## Metabolites in cultured human tumor cells treated with ginsenosides, negative-mode HILIC LC-MS

Human tumor cells were grown in culture and then exposed to 0.25 mg/mL of a ginsenoside mixture for 12 hours before their small molecules were extracted and compared with untreated cells. Ginsenosides are triterpene saponins from ginseng (Panax species) that have been studied for anti-tumor activity. The study does not name the tumor cell line.

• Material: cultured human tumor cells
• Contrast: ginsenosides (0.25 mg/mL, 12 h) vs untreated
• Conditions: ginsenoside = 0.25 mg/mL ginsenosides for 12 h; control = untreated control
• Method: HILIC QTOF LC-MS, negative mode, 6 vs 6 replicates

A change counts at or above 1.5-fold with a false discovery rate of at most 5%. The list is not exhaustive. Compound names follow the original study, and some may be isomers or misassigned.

Of 71 compounds compared, 8 were higher and 7 lower in “ginsenoside” than in “control”.

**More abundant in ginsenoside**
Ginsenoside Rg3: 2.3×, 6/6 agree, q=0.0003; Sorbitol 6-phosphate: 2×, 6/6 agree, q=0.001; Ginsenoside Re: 2×, 6/6 agree, q=2e-08; Pantothenic acid: 1.9×, 6/6 agree, q=2e-07; Fructose: 1.9×, 6/6 agree, q=0.0002; Mannose: 1.7×, 6/6 agree, q=5e-05; Deoxyinosine: 1.7×, 6/6 agree, q=0.0002; Uridine: 1.6×, 6/6 agree, q=4e-06.

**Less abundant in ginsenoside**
Orotic acid: 23×, 6/6 agree, q=4e-08; N-Carbamoylaspartic acid: 12×, 6/6 agree, q=3e-14; Uracil: 10×, 6/6 agree, q=2e-10; 3-Methyluridine: 9.7×, 6/6 agree, q=8e-09; Xanthosine: 2.5×, 6/6 agree, q=7e-08; Pseudouridine: 2.2×, 6/6 agree, q=3e-08; Aspartic acid: 1.6×, 6/6 agree, q=1e-07.

The largest decreases involve pyrimidine metabolism: N-carbamoylaspartate and orotate, intermediates of de novo pyrimidine synthesis made by CAD and DHODH, are much lower, along with uracil and several modified nucleosides. Aspartate, the amino acid feeding the pathway, is also lower, though only modestly, while uridine rises modestly. Ginsenosides Rg3 and Re are only about twofold higher after treatment, which suggests they are also present in untreated cells, possibly through carryover or uncertain identification, so their levels should be read with caution.